Title: Whole-cell proteome of an Escherichia coli clinical isolate (FI24) exposed to ciprofloxacin [1-269 of 1616]

Cells of a clinical Escherichia coli isolate, together with an isogenic derivative lacking recA, were grown in LB to exponential phase and then exposed to ciprofloxacin at the wild-type MIC for one hour before whole-cell lysis. Ciprofloxacin is a fluoroquinolone that traps DNA gyrase and topoisomerase IV on DNA and causes strand breaks. RecA senses this damage and triggers the SOS response by promoting LexA self-cleavage, so deleting recA switches the SOS response off. Both genotypes are combined here to describe the general protein content of the strain under drug pressure.

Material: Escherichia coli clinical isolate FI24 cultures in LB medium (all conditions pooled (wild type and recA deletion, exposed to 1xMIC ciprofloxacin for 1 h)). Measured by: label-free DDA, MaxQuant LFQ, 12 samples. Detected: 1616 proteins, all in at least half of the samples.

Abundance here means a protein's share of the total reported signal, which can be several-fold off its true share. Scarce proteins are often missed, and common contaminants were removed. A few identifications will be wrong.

ECFI24_03613 (elongation factor Tu): 2.1%; rpsP: 1.8%; rpsE: 1.6%; rplC: 1.6%; rplE: 1.5%; rplA: 1.5%; hupA: 1.5%; rplJ: 1.3%; grcA: 1.3%; rplY: 1.3%; rplF: 1.1%; rplK: 1.1%; rpsJ: 1%; rpsA: 0.98%; rpsB: 0.98%; rplD: 0.98%; pflB: 0.97%; gapA: 0.96%; prfB: 0.96%; FAZ83_05170: 0.93%; rplV: 0.9%; fusA: 0.85%; rplX: 0.83%; FAZ83_16760: 0.81%; rplS: 0.79%.
rpsH: 0.76%; rplI: 0.76%; rpsF: 0.74%; rpmB: 0.74%; rpsG: 0.73%; tsf: 0.72%; groL: 0.71%; rpsS: 0.66%; aspA: 0.64%; rplQ: 0.63%; rpmC: 0.63%; rplB: 0.62%; FAZ83_06040: 0.59%; atpD: 0.55%; rpsD: 0.54%; rplO: 0.53%; rpmD: 0.53%; rplN: 0.52%; dnaK: 0.51%; rpsQ: 0.51%; rpoA: 0.5%; malE: 0.5%; FAZ83_15965: 0.47%; FAZ83_00830: 0.47%; ompA: 0.46%.
rplL: 0.44%; FAZ83_23035: 0.43%; deoD: 0.43%; rplR: 0.43%; fis: 0.42%; rpsC: 0.41%; lpdA: 0.41%; rpmG: 0.4%; fabG: 0.39%; FAZ83_20885: 0.38%; aceF: 0.38%; cspE: 0.38%; groES: 0.38%; rpsM: 0.38%; fbaA: 0.37%; rplU: 0.37%; ahpC: 0.37%; ptsH: 0.37%; ftnA: 0.36%; aceE: 0.35%; sodB: 0.34%; zapB: 0.32%; rplT: 0.3%; ECFI24_03466 (Purine nucleoside phosphorylase DeoD-type): 0.29%; FAZ83_20270: 0.28%.
dps: 0.28%; rpsN: 0.28%; rpsU: 0.27%; atpA: 0.27%; rplM: 0.27%; rpsR: 0.27%; efp: 0.26%; atpC: 0.26%; ribE: 0.26%; rpsK: 0.26%; atpH: 0.25%; fabZ: 0.25%; infB: 0.25%; fabF: 0.25%; rpsI: 0.25%; fabI: 0.24%; tpiA: 0.24%; accB: 0.24%; rpmF: 0.24%; FAZ83_00825: 0.23%; FAZ83_16950: 0.23%; stpA: 0.23%; acpP: 0.23%; lysS: 0.23%; hupB: 0.21%.
nusG: 0.21%; yajO: 0.21%; secD: 0.2%; tdcE: 0.2%; rpoC: 0.2%; rho: 0.2%; sspA: 0.19%; recA: 0.19%; FAZ83_25580: 0.19%; ftsZ: 0.19%; deoB: 0.19%; gndA: 0.19%; rpoZ: 0.18%; typA: 0.18%; gpmA: 0.18%; tal: 0.18%; FAZ83_02925: 0.18%; accA: 0.18%; FAZ83_08455: 0.18%; FAZ83_07985: 0.18%; ansB: 0.17%; infA: 0.17%; qseB: 0.17%; secB: 0.17%; FAZ83_22845: 0.17%.
arcA: 0.17%; skp: 0.17%; pnp: 0.17%; FAZ83_16935: 0.17%; infC: 0.17%; FAZ83_09830: 0.16%; guaB: 0.16%; adhE: 0.16%; FAZ83_07620: 0.16%; FAZ83_16925: 0.15%; rpoB: 0.15%; FAZ83_04625: 0.15%; tkt: 0.15%; fabB: 0.15%; FAZ83_16155: 0.15%; proS: 0.15%; accD: 0.15%; glmS: 0.15%; ribB: 0.15%; deoC: 0.15%; fkpA: 0.14%; trpS: 0.14%; FAZ83_17515: 0.14%; hfq: 0.14%; rpsT: 0.14%.
glpQ: 0.14%; FAZ83_09360: 0.14%; FAZ83_11285: 0.13%; purA: 0.13%; glpK: 0.13%; katG: 0.13%; pheT: 0.13%; mdoH: 0.13%; FAZ83_01125: 0.13%; rplP: 0.13%; rpsO: 0.12%; kdsA: 0.12%; pckA: 0.12%; asnS: 0.12%; nusB: 0.12%; ihfB: 0.12%; atpG: 0.12%; htpG: 0.12%; FAZ83_21865: 0.12%; clpP: 0.12%; pheS: 0.12%; gltX: 0.12%; dapD: 0.12%; FAZ83_09185: 0.11%; greA: 0.11%.
luxS: 0.11%; mdh: 0.11%; lpcA: 0.11%; ptsI: 0.11%; yhbY: 0.11%; FAZ83_18805: 0.11%; FAZ83_23150: 0.11%; serS: 0.11%; yfeX: 0.1%; nuoE: 0.1%; FAZ83_08150: 0.1%; FAZ83_02035: 0.1%; rbsB: 0.1%; dapA: 0.1%; ubiE: 0.1%; FAZ83_16710: 0.1%; fadL: 0.1%; FAZ83_06575: 0.1%; rpmA: 0.1%; pyrG: 0.1%; speB: 0.099%; minD: 0.099%; rpoD: 0.099%; tolC: 0.097%; accC: 0.097%.
gpmM: 0.096%; trxB: 0.096%; frdA: 0.096%; hslU: 0.096%; ychF: 0.096%; glnH: 0.096%; metK: 0.095%; FAZ83_07530: 0.093%; clpB: 0.093%; FAZ83_03040: 0.093%; galU: 0.092%; ompW: 0.092%; aroK: 0.09%; ahpF: 0.089%; FAZ83_16770: 0.089%; FAZ83_08045: 0.088%; suhB: 0.088%; FAZ83_02245: 0.088%; FAZ83_15015: 0.088%; pyrH: 0.087%; FAZ83_05045: 0.086%; FAZ83_25510: 0.086%; malM: 0.086%; FAZ83_02015: 0.085%; uspG: 0.085%.
FAZ83_16775: 0.085%; ppiB: 0.084%; FAZ83_24295: 0.084%; aspS: 0.084%; minE: 0.083%; FAZ83_15990: 0.083%; malK: 0.083%; FAZ83_05260: 0.082%; gldA: 0.081%; maoP: 0.081%; fabA: 0.08%; tamB: 0.08%; kbl: 0.079%; FAZ83_10915: 0.079%; bamC: 0.078%; cydA: 0.077%; slyB: 0.077%; yajC: 0.077%; ppsA: 0.076%; yceD: 0.076%; FAZ83_01775: 0.075%; glyS: 0.075%; pepD: 0.074%; rfaD: 0.073%; tdcB: 0.072%.
xseA: 0.071%; FAZ83_09050: 0.071%; nfsB: 0.07%; grpE: 0.07%; thrS: 0.07%; FAZ83_22145: 0.07%; rpiA: 0.07%; manX: 0.07%; ettA: 0.069%; fabD: 0.069%; ihfA: 0.069%; crp: 0.068%; tolB: 0.068%; ydfZ: 0.067%; seqA: 0.067%; der: 0.066%; nuoG: 0.066%; cspA: 0.066%; alaS: 0.066%.

The most abundant proteins are translation machinery: elongation factor Tu, elongation factors G and Ts, trigger factor and dozens of ribosomal proteins. Also abundant are glycolytic enzymes (glyceraldehyde-3-phosphate dehydrogenase, enolase, phosphoglycerate kinase), the chaperones GroEL and DnaK, the nucleoid protein HU-alpha and the porin OmpA. Pyruvate formate-lyase (PflB) and its rescue partner GrcA are also near the top; both are made in abundance when oxygen is limited.